## Triticum aestivum LOC123061550, acylaminoacyl-peptidase

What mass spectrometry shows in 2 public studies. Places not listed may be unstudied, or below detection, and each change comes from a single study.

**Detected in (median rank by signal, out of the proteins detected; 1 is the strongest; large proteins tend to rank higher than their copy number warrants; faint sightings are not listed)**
* sourdough bread (microbial community with Triticum aestivum): rank 860 of 1800 (1 study)
* yeast bread (Triticum aestivum with Saccharomyces cerevisiae): rank 910 of 1400 (1 study)
* root: rank 2200 of 6100 (1 study)